# PS 19:0_20:4

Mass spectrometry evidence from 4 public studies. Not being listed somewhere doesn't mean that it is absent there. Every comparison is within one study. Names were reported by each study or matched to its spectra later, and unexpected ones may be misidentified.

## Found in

• dedifferentiated liposarcoma cells (Homo sapiens)	1 study
• liver (Mus musculus)	1 study
• adipose tissue (Mus musculus)	1 study

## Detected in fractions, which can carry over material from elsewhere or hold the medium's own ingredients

• skeletal muscle, mitochondria (Mus musculus)	1 study